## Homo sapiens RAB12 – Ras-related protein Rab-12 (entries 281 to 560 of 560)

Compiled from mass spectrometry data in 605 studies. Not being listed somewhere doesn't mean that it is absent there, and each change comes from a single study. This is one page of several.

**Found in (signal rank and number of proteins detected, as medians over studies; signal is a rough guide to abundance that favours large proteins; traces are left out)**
- HaCaT cells  rank 4000 of 8400 (3 studies, 3200 to 5200)
- HEK293 cells  rank 3700 of 7200 (25 studies, middle half 3200 to 4300)
- SW620 cells  rank 3800 of 7900 (1 study)
- RH36 cells  rank 2800 of 4300 (1 study)
- bile duct  rank 2900 of 4600 (1 study)
- SH-SY5Y cells  rank 4000 of 8600 (8 studies, middle half 3700 to 4400)
- lentoid bodies  rank 4100 of 8700 (1 study)
- HaCaT cells (Homo sapiens with Human alphaherpesvirus 1)  rank 3500 of 6600 (1 study)
- medulloblastoma  rank 3800 of 7700 (2 studies, 3200 to 4400)
- HFFF2 cells (Homo sapiens with Human betaherpesvirus 5)  rank 3600 of 6800 (1 study)
- PANC-1 cells  rank 3700 of 7200 (4 studies, 2600 to 4500)
- A549 cells  rank 3800 of 7500 (13 studies, middle half 3400 to 4500)
- ovarian tumor  rank 4000 of 8100 (2 studies, 3700 to 4200)
- retinal pigment epithelium  rank 3700 of 7100 (1 study)
- breast  rank 3600 of 6600 (2 studies, 3500 to 3600)
- UM-UC-3 cells  rank 3200 of 5200 (1 study)
- A375R cells  rank 3300 of 5600 (1 study)
- dermal lymphatic endothelial cells  rank 3000 of 4600 (1 study)
- KGN cells  rank 3000 of 4600 (2 studies, 2600 to 3400)
- SUM159PT cells  rank 3400 of 6000 (4 studies, 2600 to 4100)
- pancreas  rank 3500 of 6300 (2 studies, 3300 to 3700)
- MDA-MB-415 cells  rank 2800 of 4000 (1 study)
- iPSC-derived microglia  rank 3600 of 6700 (2 studies, 3300 to 4000)
- umbilical vein endothelial cells  rank 3400 of 5900 (3 studies, 3000 to 3700)
- MCF10A cells  rank 3800 of 7300 (4 studies, 3700 to 4100)
- HEK293A cells  rank 2900 of 4400 (1 study)
- T47D cells  rank 3700 of 6900 (1 study)
- HPNE cells  rank 3100 of 4900 (1 study)
- mammary xenograft tumor (Homo sapiens with Mus musculus)  rank 4000 of 8100 (1 study)
- SW480 cells  rank 3900 of 7400 (6 studies, 2100 to 5800)
- H441 cells  rank 4000 of 7700 (2 studies, 3800 to 4100)
- AC16 cells (Homo sapiens with Severe acute respiratory syndrome coronavirus 2)  rank 3000 of 4400 (1 study)
- HT-29 cells  rank 4100 of 8300 (4 studies, 3600 to 4900)
- kidney cortex  rank 3600 of 6200 (1 study)
- IGROV1 cells  rank 3300 of 5200 (1 study)
- U2OS cells  rank 3800 of 7000 (10 studies, middle half 3400 to 4200)
- kidney endothelial cells  rank 4200 of 8500 (1 study)
- HCT-15 cells  rank 3400 of 5400 (1 study)
- MelJuSo cells  rank 3700 of 6700 (1 study)
- A1847 cells  rank 3000 of 4400 (1 study)
- lung endothelial cells  rank 4200 of 8500 (1 study)
- high-grade glioma  rank 3100 of 4600 (1 study)
- LS180 cells  rank 4800 of 11000 (1 study)
- OV231 cells  rank 3900 of 7200 (1 study)
- induced pluripotent stem cells  rank 4100 of 7900 (10 studies, middle half 3700 to 4700)
- coronary artery endothelial cells  rank 3200 of 4800 (1 study)
- 293T cells  rank 4000 of 7600 (1 study)
- HFFF-TERT fibroblasts (Homo sapiens with human cytomegalovirus)  rank 3900 of 7300 (1 study)
- OECM-1 cells  rank 3800 of 6700 (1 study)
- SCC13 cells  rank 3000 of 4400 (1 study)
- astrocytes  rank 3500 of 5600 (1 study)
- DLD-1 cells  rank 4400 of 8900 (3 studies, 2100 to 5400)
- pancreatic neuroendocrine neoplasm  rank 3900 of 7000 (1 study)
- bronchial epithelial cells (Homo sapiens with Severe acute respiratory syndrome coronavirus 2)  rank 3400 of 5400 (1 study)
- embryonic stem cells  rank 4200 of 8100 (4 studies, 2500 to 6100)
- Huh7 cells  rank 4100 of 7600 (7 studies, 2300 to 5600)
- DU145 cells  rank 3700 of 6200 (2 studies, 3300 to 4100)
- choroid plexus organoids  rank 3700 of 6300 (1 study)
- hTERT RPE-1 cells  rank 4100 of 7800 (2 studies, 3100 to 5200)
- 293T cells (Homo sapiens with Severe acute respiratory syndrome coronavirus 2)  rank 4100 of 7600 (1 study)
- esophagus  rank 3600 of 5900 (2 studies, 3300 to 4000)
- OV81.2 cells  rank 4000 of 7200 (1 study)
- colon mucosa  rank 3300 of 4900 (1 study)
- HAP1 cells  rank 4000 of 7100 (9 studies, middle half 3500 to 4100)
- skin  rank 3400 of 5200 (3 studies, 2800 to 3500)
- Flp-In 293 cells  rank 4200 of 7700 (1 study)
- bronchial epithelial cells (Homo sapiens with Severe acute respiratory syndrome-related coronavirus)  rank 3500 of 5400 (1 study)
- SaOS-2 cells  rank 4000 of 7000 (1 study)
- astrocytes (Homo sapiens with Human immunodeficiency virus 1 with Severe acute respiratory syndrome coronavirus 2)  rank 3600 of 5600 (1 study)
- JHOC-5 cells  rank 4000 of 6900 (2 studies, 2700 to 5300)
- BE(2)-C cells  rank 4200 of 7400 (1 study)
- lung tumor  rank 4000 of 6800 (2 studies, 3400 to 4600)
- SW1990 cells  rank 4100 of 7000 (1 study)
- A2780 cells  rank 4200 of 7300 (3 studies, 2500 to 5100)
- astrocytes (Homo sapiens with Severe acute respiratory syndrome coronavirus 2)  rank 3600 of 5600 (1 study)
- HPAC cells  rank 3800 of 6100 (1 study)
- H4 cells  rank 3500 of 5100 (1 study)
- brain microvascular endothelial cells  rank 4000 of 6500 (2 studies, 3400 to 4500)
- HFF-1 cells (Homo sapiens with Human betaherpesvirus 5)  rank 3500 of 5100 (1 study)
- LNCaP cells  rank 3900 of 6400 (4 studies, 3500 to 4100)
- iPSC-derived neuronal cells  rank 4300 of 7600 (1 study)
- Merkel cell carcinoma xenograft tumor (Homo sapiens with Mus musculus)  rank 5200 of 11000 (1 study)
- A549 cells (Homo sapiens with Human adenovirus C serotype 5)  rank 3700 of 5600 (1 study)
- MV4-11 cells  rank 4600 of 8400 (2 studies, 4300 to 4900)
- embryoid bodies  rank 4300 of 7200 (1 study)
- RKO cells  rank 4300 of 7100 (4 studies, 3400 to 5000)
- MFM223 and MDA-MB-231 cells  rank 4200 of 6900 (1 study)
- LGG275 astrocytoma cells  rank 3700 of 5300 (1 study)
- COR-L24 cells  rank 4700 of 8500 (1 study)
- trophectoderm-like cells  rank 4800 of 8600 (1 study)
- low-grade serous ovarian carcinoma cell lines  rank 3800 of 5500 (1 study)
- gastric cancer cell lines  rank 4500 of 7500 (1 study)
- LS174T cells  rank 4000 of 6000 (1 study)
- HFFF-TERT fibroblasts (Homo sapiens with Human betaherpesvirus 5)  rank 4400 of 7000 (2 studies, 3400 to 5400)
- induced hepatocytes  rank 4100 of 5900 (1 study)
- NALM-6 cells  rank 4800 of 8100 (1 study)
- K562 cells  rank 4500 of 7000 (9 studies, middle half 3900 to 4600)
- enteroids  rank 4300 of 6300 (1 study)
- jejunal enteroids  rank 4400 of 6700 (1 study)
- CD4+ T cells  rank 4700 of 7700 (1 study)
- Hep3B2.1-7 cells  rank 4400 of 6600 (1 study)
- exocrine pancreas  rank 4500 of 6700 (1 study)
- metastatic pancreatic ductal adenocarcinoma tumor  rank 4600 of 7000 (1 study)
- fibroblasts (Homo sapiens with Murine respirovirus)  rank 4800 of 7300 (1 study)
- Huh7 cells (Homo sapiens with Severe acute respiratory syndrome coronavirus 2)  rank 4900 of 7600 (1 study)
- MM.1S cells  rank 5100 of 8300 (1 study)
- leukemic stem/progenitor cells  rank 5000 of 7800 (1 study)
- liver metastasis  rank 4800 of 7000 (1 study)
- THP-1 macrophages (Homo sapiens with Vaccinia virus)  rank 4900 of 7200 (1 study)
- SNU-C5 cells (Homo sapiens with Escherichia coli)  rank 5600 of 9100 (1 study)
- SNU-C5 cells  rank 5200 of 8000 (1 study)
- colorectal tumor  rank 6000 of 10000 (1 study)
- Jurkat cells  rank 5400 of 7700 (3 studies, 4500 to 5500)
- OCI-Ly1 cells  rank 5500 of 7900 (1 study)
- mobilized peripheral blood CD34+ cells  rank 5700 of 8300 (1 study)
- D283 Med cells  rank 6500 of 9600 (1 study)

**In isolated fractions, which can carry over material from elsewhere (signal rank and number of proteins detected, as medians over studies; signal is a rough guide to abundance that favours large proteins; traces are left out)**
- K562 cells, lysosomes  rank 220 of 3700 (1 study)
- NCCIT cells, membranes  rank 250 of 3400 (1 study)
- PC-3 cells, membranes  rank 320 of 4600 (1 study)
- retina, extracellular vesicles  rank 230 of 1300 (1 study)
- SHEP21N cells, membranes  rank 520 of 3200 (1 study)
- HEK293T cells, REEP5-positive ER membrane vesicles  rank 570 of 3700 (1 study)
- K562 cells, lysosomal insoluble fraction  rank 600 of 3600 (1 study)
- THP-1 macrophages, lipid droplets  rank 410 of 1600 (1 study)
- HEK293T cells, extracellular vesicles  rank 600 of 2500 (1 study)
- U2OS cells, mitochondria  rank 560 of 2100 (1 study)
- A549 cells, late endosomes (Homo sapiens with Influenza A virus)  rank 1100 of 7200 (1 study)
- ARPE-19 cells, late endosomes  rank 650 of 2400 (1 study)
- fibroblasts, organelles  rank 1100 of 6700 (1 study)
- fibroblasts, organelles (Homo sapiens with Murine respirovirus)  rank 1100 of 6700 (1 study)
- bronchial epithelial cells, mucus  rank 950 of 4000 (1 study)
- cerebral cortex, synaptoneurosomes  rank 1100 of 5400 (1 study)
- nasal epithelial cells, mucus  rank 980 of 4000 (1 study)
- neuroblastoma xenograft, plasma membrane  rank 1000 of 4400 (1 study)
- A549 cells, early endosomes (Homo sapiens with Influenza A virus)  rank 1400 of 7400 (1 study)
- angular gyrus, sarkosyl-insoluble fraction  rank 1600 of 7500 (1 study)
- NBL-S cells, plasma membrane  rank 1300 of 4800 (1 study)
- NB-EBC1 cells, plasma membrane  rank 1500 of 5000 (1 study)
- IMR-90 cells, soluble fraction  rank 1900 of 7100 (1 study)
- HEK293T cells, microsomes  rank 1900 of 6400 (1 study)

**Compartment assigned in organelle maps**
- endoplasmic reticulum (UniProt gives recycling endosome membrane and lysosome)  MRC-5 cells, fibroblasts

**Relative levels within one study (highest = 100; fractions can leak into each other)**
- central nervous system cancer cell lines 100, upper aerodigestive tract cancer cell lines 88, thyroid cancer cells 86, urinary tract cancer cells 85, down to haematopoietic and lymphoid cancer cell lines 27
- HBMEC/ciB cells plasma membrane 100, HBMEC/ciB cells crude membranes 86, hCMEC/D3 cells plasma membrane 71, hCMEC/D3 cells crude membranes 48
- HCC1143 cells 100, HCC38 cells 77, SUM149PT cells 68, BT-20 cells 57, down to T47D cells 27
- MDA-MB-468 cells 100, BT-549 cells 62, MDA-MB-231 cells 61, HCC1937 cells 54, down to MDA-MB-453 cells 30
- foreskin fibroblasts 100, induced pluripotent stem cells 42, embryoid bodies 23
- foreskin fibroblasts 100, embryoid bodies 64, embryonic stem cells 54
- RPMI-7951 cells 100, SK-MEL-1 cells 97, SK-MEL-3 cells 79, G-361 cells 75, down to A375 cells 49
- SU.86.86 cells 100, TT cells 70, KYSE-270 cells 42, COR-L24 cells 22
- SNU-182 cells 100, SNU-387 cells 56, HLF cells 36, PH5CH hepatocytes 31, down to Huh7 cells 12
- LPS141 cells 100, A431 cells 94, SK-MEL-2 cells 79, BLM cells 69, down to Jurkat cells 11
- SNU-182 cells 100, SNU-387 cells 55, PH5CM-LTb1 cells 46, PH5CH-LTm cells 37, down to Huh7 cells 12
- CaOV3 cells 100, NIH:OVCAR-3 cells 97, SK-OV-3 cells 88, ES-2 cells 65, down to KURAMOCHI cells 36
- fractions of HEK293T cells: REEP5-positive ER membrane vesicles 100, microsomes 26, whole 10
- fractions of HEK293T cells: SEC61b-positive ER membrane vesicles 100, microsomes 54, whole 31

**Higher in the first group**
- human A549 cells; influenza A virus infection (18 h) vs mock: 1.7x (n=3)
- human stem cell-derived lung alveolar type II epithelial cells; nsp15 K290A EndoU mutant vs wild-type SARS-CoV-2 (72 h): 1.7x (n=3)
- extracellular vesicles isolated from human amniotic fluid; term vs second trimester gestation: 1.9x (n=6)
- human ASC/TERT1 adipose-derived mesenchymal stem cells carrying an empty vector; osteogenic induction for 14 days vs growth medium (day 0), mock control cells: 1.8x (n=3)
- human bone marrow-derived mesenchymal stromal cells expanded in culture; adipogenic differentiation (14 days) vs undifferentiated: 1.8x (n=5)
- human cerebral organoids derived from stem cells; day 70 vs day 0 of differentiation: 1.7x (n=4)
- human cerebral organoids derived from stem cells; day 120 vs day 0 of differentiation: 2.2x (n=4)
- 10-week cortical organoids differentiated from human induced pluripotent stem cells vs human induced pluripotent stem cells (UCLiOO017-A-1 line); cortical organoids (IDMA medium) vs undifferentiated iPSCs: 9.1x (n=3)
- 10-week cortical organoids differentiated from human induced pluripotent stem cells vs human induced pluripotent stem cells (UCLiOO017-A-1 line); cortical organoids (BrainPhys medium) vs undifferentiated iPSCs: 14x (n=3)
- human neocortex-derived neuroepithelial stem cell cultures; 60 days of differentiation vs undifferentiated stem cells: 1.8x (n=3)
- human neocortex-derived neuroepithelial stem cell cultures; 90 days of differentiation vs undifferentiated stem cells: 2.1x (n=3)
- human neocortex-derived neuroepithelial stem cell cultures; 120 days of differentiation vs undifferentiated stem cells: 2x (n=2)
- human HCT116 colorectal cancer cells; BRG1 knockout after 8 months vs early time point: 1.6x (n=2)
- human HCT116 cells; indisulam (24 h) vs DMSO: 1.7x (n=6)
- human HT-29 colorectal adenocarcinoma cells; 50 µM mitragynine (24 h) vs DMSO vehicle: 1.5x (n=5)
- human hiPSC-derived Ngn2-induced neurons vs human hiPSCs; Ngn2-induced neurons (18 days) vs hiPSCs: 4x (n=2)
- human iPSC-derived cells carrying doxycycline-inducible NGN2, cultured feeder-free; day 14 of neuronal induction vs undifferentiated iPSCs: 1.5x (n=3)
- human iPSC-derived cardiomyocytes; day 60 vs day 5 of maturation, wild type: 7.8x (n=3)
- human iPSC-derived cardiomyocytes; day 60 vs day 5 of maturation, cTnC D65A mutant: 5.9x (n=3)
- human induced pluripotent stem cells differentiated into keratinocytes in culture; day 17 of differentiation vs day 0: 3.2x (n=5)
- macrophages differentiated from human induced pluripotent stem cells; IFNγ plus LPS vs IL-4 (48 h): 1.5x (n=3)
- human KOLF2.1J iPSCs differentiated into neurons in culture; day 10 of neuronal differentiation vs undifferentiated iPSCs: 1.9x (n=5)
- human KOLF2.1J iPSCs differentiated into neurons in culture; day 14 of neuronal differentiation vs undifferentiated iPSCs: 2.4x (n=5)
- human KOLF2.1J iPSCs differentiated into neurons in culture; day 21 of neuronal differentiation vs undifferentiated iPSCs: 2.7x (n=5)
- human KOLF2.1J iPSCs differentiated into neurons in culture; day 28 of neuronal differentiation vs undifferentiated iPSCs: 3.4x (n=5)
- human Ff-I01 iPSCs differentiated into hepatocyte-like cells in 2D culture; day 17 of differentiation vs day 0 iPSCs: 1.8x (n=2)
- human Ff-I01 iPSCs differentiated into hepatocyte-like cells in 2D culture; day 21 of differentiation vs day 0 iPSCs: 1.8x (n=3)
- human K029A melanoma cells; pitavastatin plus GGPP vs pitavastatin alone, in BRAF-inhibitor resistant cells: 1.8x (n=3)
- human K562 chronic myeloid leukemia cells and their imatinib-resistant derivative ImR; imatinib-resistant ImR vs parental K562, both drug-free: 1.6x (n=4)
- immortalized human KM155C25 skeletal muscle satellite cells; differentiation day 4 (96 h) vs proliferating myoblasts (day -1): 1.4x (n=3)
- membrane proteins from human lung adenocarcinoma cell lines; CL1-5 cell line vs CL1-0 cell line: 3.6x (n=3)
- human MCF7 breast cancer cells; STARD7 shRNA knockdown vs control shRNA: 2.2x (n=3)
- human MDA-MB-231 breast cancer cells; palbociclib (7 days) vs DMSO, in serum-containing medium: 1.3x (n=2)
- human MDA-MB-231 breast cancer cells vs human MCF-10A breast epithelial cells; MDA-MB-231 triple-negative breast cancer cells vs non-tumorigenic MCF-10A cells: 2.6x (n=9)
- primary human myotubes differentiated in culture from skeletal muscle myoblasts in serum-free medium; day 10 vs day 1 of differentiation, with IGF1: 2.1x (n=4)
- hSYN1::dTomato-positive cells FACS-sorted from telencephalic organoids grown from human H9 dual reporter stem cells; day 120 vs day 40 in hSYN1::dTomato+ neurons: 1.4x (n=3)
- pancreatic cells differentiated in vitro from human embryonic stem cell line HUES8; day 59 duct-like organoids vs day 13 pancreatic progenitors: 1.6x (n=3)
- human PC3 prostate cancer cells vs human RWPE-1 benign prostate epithelial cells; PC3 prostate cancer cells vs benign RWPE-1 cells, both in MEM: 2.2x (n=3)
- laser-microdissected cells from formalin-fixed prostate tissue of a patient with signet ring cell carcinoma; signet ring carcinoma cells vs non-cancerous epithelial cells: 4x (n=3)
- human RD-ES Ewing sarcoma cells with doxycycline-inducible EWSR1-FLI1 shRNA; doxycycline-induced EWSR1-FLI1 knockdown vs untreated: 1.8x (n=3)
- human ReNcell neural stem cells differentiated into neurons; day 18 vs day 0 of neuronal induction, 2D culture: 1.4x (n=2)
- human ReNcell neural stem cells differentiated into neurons; day 8 vs day 0 of neuronal induction, 3D culture: 1.6x (n=2)
- human ReNcell neural stem cells differentiated into neurons; day 18 vs day 0 of neuronal induction, 3D culture: 1.8x (n=2)
- whole saliva of adults aged 55-64 years; periodontitis vs periodontally healthy: 2.5x (n=15)
- human SU-DHL-6 diffuse large B cell lymphoma cells; EZH2 inhibitor vs DMSO: 1.6x (n=4)
- human SU-DHL-6 diffuse large B cell lymphoma cells; DOT1L inhibitor plus EZH2 inhibitor vs DMSO: 1.7x (n=4)
- human SUM159 breast cancer cells; MZ1-resistant vs parental: 1.6x (n=4)
- intact dorsal forebrain-enriched telencephalic organoids grown from human H9 embryonic stem cells; day 60 vs day 40: 1.4x (n=3)

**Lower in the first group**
- human A1847 ovarian cancer cells; dBET6-resistant vs parental: 1.6x (n=4)
- primary B cells isolated from human peripheral blood and cultured; EBV infection (4 days) vs uninfected: 1.6x (n=3)
- primary B cells isolated from human peripheral blood and cultured; EBV infection (7 days) vs uninfected: 1.6x (n=3)
- surgically resected breast tissue from patients with triple-negative breast cancer; triple-negative breast tumor vs matched adjacent non-tumor tissue: 1.7x (n=9)
- embryoid bodies differentiated from human hi12 iPSCs vs human hi12 induced pluripotent stem cells; embryoid bodies vs iPSCs: 1.7x (n=3)
- H9 human embryonic stem cells differentiating into induced neurons by NGN2 induction; day 2 vs day 0 of neuronal differentiation: 1.3x (n=2)
- H9 human embryonic stem cells differentiating into induced neurons by NGN2 induction; day 4 vs day 0 of neuronal differentiation: 1.5x (n=2)
- human induced pluripotent stem cells 201B7 vs human dermal fibroblasts HDF1388 in culture; iPSC 201B7 vs parental dermal fibroblasts: 2x (n=3)
- human NGN3-inducible iPSC-derived neurons (NGN3m line) differentiated in culture; day 1 vs day 0 of doxycycline-induced NGN3 differentiation: 1.7x (n=3)
- human NGN3-inducible iPSC-derived neurons (NGN3m line) differentiated in culture; day 3 vs day 0 of doxycycline-induced NGN3 differentiation: 2.9x (n=3)
- human NGN3-inducible iPSC-derived neurons (NGN3m line) differentiated in culture; day 5 vs day 0 of doxycycline-induced NGN3 differentiation: 2.8x (n=3)
- human Ff-I01 iPSCs differentiated into hepatocyte-like cells in 2D culture; day 4 of differentiation vs day 0 iPSCs: 1.5x (n=2)
- human Ff-I01 iPSCs differentiated into hepatocyte-like cells in 2D culture; day 7 of differentiation vs day 0 iPSCs: 1.4x (n=3)
- human jejunal enteroids derived from adult stem cells; basal-out suspension culture vs Matrigel culture, both in differentiation medium for 6 days: 3.6x (n=4)
- human jejunal enteroids derived from adult stem cells; apical-out suspension culture vs Matrigel culture, both in differentiation medium for 6 days: 4.5x (n=4)
- human K029A melanoma cells; pitavastatin (24 h) vs DMSO, in BRAF-inhibitor resistant cells: 1.8x (n=3)
- chronically BRAF-inhibitor adapted human K029A melanoma cells; pitavastatin (24 h) vs DMSO, in LacZ-expressing cells: 1.5x (n=3)
- liver tissue from patients with hepatocellular carcinoma; hepatocellular carcinoma tumor vs adjacent non-tumor tissue: 2.5x (n=124)
- primary human monocyte-derived macrophages differentiated in vitro from blood CD14+ monocytes; M2a (M-CSF, then IL-4 and IL-13) vs M1 (GM-CSF, then LPS and IFN-γ): 2.6x (n=4)
- monocyte-derived myeloid cells from healthy human blood donors; CAF-induced MDSC vs immature dendritic cells: 2.1x (n=3)
- human SK-ES-1 Ewing sarcoma cells with doxycycline-inducible EWSR1-FLI1 shRNA; doxycycline-induced EWSR1-FLI1 knockdown vs untreated: 1.5x (n=3)
- human SW620 colorectal adenocarcinoma cells vs human SW480 colorectal adenocarcinoma cells; SW620 vs SW480 cells: 2x (n=3)
- human U251 glioblastoma cells under continuous temozolomide treatment; temozolomide for 6 days vs untreated: 1.6x (n=5)
- tissue-engineered human veins; reconditioning with whole blood vs decellularized: 1.5x (n=15)

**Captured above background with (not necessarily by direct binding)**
- streptavidin pull-downs of BioID-labelled proteins from human Flp-In T-REx 293 cells; RPAP3 BioID vs EGFP BioID, with FBS: quantified only in RPAP3 FBS (n=3)
- streptavidin pull-downs of BioID-labelled proteins from human Flp-In T-REx 293 cells; RPAP3 BioID vs EGFP BioID, starvation: 2.1x (n=3)
- anti-FLAG pull-downs of mitochondria from human HEK293 Flp-In T-REx cells; FLAG-TOM20 pull-down vs control pull-down: 2.5x (n=4)
- anti-FLAG pull-downs from human HEK293T cells co-expressing PLD3 and FICD; PLD3-FLAG pull-down vs untagged PLD3 control: quantified only in PLD3-FLAG bait (n=3)
- anti-FLAG pull-downs from mitochondria of human HEK293T cells; TOMM22-FLAG pull-down vs empty vector pull-down, both after tBu-PhoX crosslinking: quantified only in TOMM22-FLAG crosslinked (n=5)
- StcE E447D mucin pull-downs from human SK-BR-3 breast cancer cell lysate vs human SK-BR-3 breast cancer cell lysate; StcE E447D pull-down vs unenriched lysate: 20x (n=3)

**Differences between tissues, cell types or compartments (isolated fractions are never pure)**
- extracellular vesicles isolated by density gradient from postmortem brain tissue of individuals with Alzheimer's disease; density fraction 7 (mitochondria-enriched EVs) vs fraction 4 (endo-lysosomal-enriched EVs): 1.7x lower (n=8)
- Homo sapiens; fibroblasts vs iPSCs: 2.4x higher (n=3)
- Homo sapiens; foreskin fibroblasts vs H9 embryonic stem cells: 1.9x higher (n=3)
- Homo sapiens; foreskin fibroblasts vs HS980 embryonic stem cells: 1.5x higher (n=3)
- Homo sapiens; HCT116 vs HCT15 cells, both with BSA vehicle: 2.2x higher (n=6)
- human HEK293T cells expressing cleavable epitope-tagged REEP5; microsomes vs cell lysate: 2.3x higher (n=3)
- human HEK293T cells expressing cleavable epitope-tagged SEC61b; microsomes vs cell lysate: 1.7x higher (n=3)
- Homo sapiens; HepG2 cells vs PH5CH hepatocytes: 1.9x lower (n=3)
- Homo sapiens; KURAMOCHI vs NIHOVCAR3 cells: 2.5x lower (n=6)
- Homo sapiens; KURAMOCHI vs CAOV3 cells: 2.8x lower (n=6)
- Homo sapiens; hSYN1::dTomato+ neurons vs SOX2::EGFP+ progenitors at day 60: 1.4x higher (n=3)
- Homo sapiens; hSYN1::dTomato+ neurons vs SOX2::EGFP+ progenitors at day 90: 1.7x higher (n=3)
- Homo sapiens; hSYN1::dTomato+ neurons vs SOX2::EGFP+ progenitors at day 120: 1.5x higher (n=3)
- Homo sapiens; islets vs exocrine tissue, non-pregnant: 2.9x higher (n=6)
- Homo sapiens; RKO cells vs iPSCs: 1.5x higher (n=3)

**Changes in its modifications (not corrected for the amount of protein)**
- S106 phosphorylation (Q6IQ22): human ML-1 cells; 10% serum (10 min) vs untreated: 2.5x higher (n=4)
- S106 phosphorylation (Q6IQ22): human RPE1 epithelial cells; DYRK1B-SFB overexpression (doxycycline, 36 h) vs DYRK1B control line: 2.5x higher (n=2)
- S106 phosphorylation (Q6IQ22): human RPE-1 retinal pigment epithelial cells; DYRK1A(WT)-SFB overexpression vs parental: 1.6x higher (n=4)
- S106 phosphorylation (Q6IQ22): human RPE-1 retinal pigment epithelial cells; kinase-dead DYRK1A(K188R)-SFB vs wild-type DYRK1A-SFB overexpression: 1.5x lower (n=4)
- S21 phosphorylation (Q6IQ22): human A549 cells; HBSS starvation (1 h) vs fed DMEM: 1.7x lower (n=6)
- S21 phosphorylation (Q6IQ22): human ACHN kidney cancer cells with RICTOR shRNA vs human ACHN kidney cancer cells with scrambled shRNA; RICTOR shRNA vs scrambled shRNA, both not irradiated: 1.8x lower (n=4)
- S21 phosphorylation (Q6IQ22): washed blood platelets from healthy adult volunteers; CRP-XL (10 µg/ml, 5 min) vs resting: 2x lower (n=5)
- S21 phosphorylation (Q6IQ22): human HaCaT cells; 10% serum (10 min) vs untreated: 3.3x lower (n=4)
- S21 phosphorylation (Q6IQ22): human HCT116 cells; Salmonella infection (30 min) vs uninfected: 1.8x lower (n=3)
- S21 phosphorylation (Q6IQ22): human HCT116 cells; Salmonella infection for 2 h vs 30 min: 1.5x higher (n=3)
- S21 phosphorylation (Q6IQ22): human HEK293 cells; 14H SGK inhibitor vs DMSO, both with IGF1: 2.2x lower (n=3)
- S21 phosphorylation (Q6IQ22): human foreskin fibroblast HFF-1 cells; monkeypox virus infection (12 h) vs mock: 2.2x lower (n=5)
- S21 phosphorylation (Q6IQ22): human foreskin fibroblast HFF-1 cells; monkeypox virus infection (24 h) vs mock: 1.7x lower (n=5)
- S21 phosphorylation (Q6IQ22): human MIA PaCa-2 cells; 10% serum (10 min) vs untreated: 1.6x lower (n=4)
- S21 phosphorylation (Q6IQ22): human ML-1 cells; 10% serum (10 min) vs untreated: 1.9x lower (n=4)
- S21 phosphorylation (Q6IQ22): human retinal pigment epithelial cells; USP7 inhibitor (2 h) vs untreated: 1.4x lower (n=3)
- S21 phosphorylation (Q6IQ22): human retinal pigment epithelial cells; USP7 inhibitor (4 h) vs untreated: 1.4x lower (n=2)
- S21 phosphorylation (Q6IQ22): human retinal pigment epithelial cells; okadaic acid vs untreated: 1.6x higher (n=3)
- S21 phosphorylation (Q6IQ22): human RPE-1 retinal pigment epithelial cells; DYRK1A(WT)-SFB overexpression vs parental: 1.5x higher (n=4)
- S21 phosphorylation (Q6IQ22): human RPE-1 retinal pigment epithelial cells; kinase-dead DYRK1A(K188R)-SFB vs wild-type DYRK1A-SFB overexpression: 1.7x lower (n=4)
- S21 phosphorylation (Q6IQ22): differentiated human SGBS adipocytes at day 12; 2 µM rosiglitazone vs solvent control: 3.5x lower (n=4)
- S21 phosphorylation (Q6IQ22): human skin-derived mast cells cultured from skin; SCF (8 min) vs untreated: 3.1x lower (n=3)
- S21 phosphorylation (Q6IQ22): human skin-derived mast cells cultured from skin; SCF (30 min) vs untreated: 2.5x lower (n=3)
- S21 phosphorylation (Q6IQ22): human skin-derived mast cells cultured from foreskin tissue; SCF (8 min) vs untreated: 3.1x lower (n=3)
- S21 phosphorylation (Q6IQ22): human skin-derived mast cells cultured from foreskin tissue; SCF (30 min) vs untreated: 2.5x lower (n=3)
- S21 phosphorylation (Q6IQ22): human U251 glioblastoma cells carrying doxycycline-inducible shRNA; DYRK1A knockdown (doxycycline 72 h) vs same cells without doxycycline: 1.9x lower (n=4)
- S220 phosphorylation (Q6IQ22): human cardiac myocytes (HCM) in culture; 10% serum (10 min) vs untreated: 5.4x lower (n=4)
- S220 phosphorylation (Q6IQ22): human foreskin fibroblast HFF-1 cells; monkeypox virus infection (24 h) vs mock: 2.2x lower (n=5)
- S220 phosphorylation (Q6IQ22): human ML-1 cells; 10% serum (10 min) vs untreated: 2.9x lower (n=4)
- S223 phosphorylation (Q6IQ22): human foreskin fibroblast HFF-1 cells; monkeypox virus infection (24 h) vs mock: 2.2x lower (n=5)
- S223 phosphorylation (Q6IQ22): human MIA PaCa-2 cells; 10% serum (10 min) vs untreated: 11x lower (n=4)
- S25 phosphorylation (Q6IQ22): human RPE-1 retinal pigment epithelial cells; kinase-dead DYRK1A(K188R)-SFB vs wild-type DYRK1A-SFB overexpression: 1.8x lower (n=4)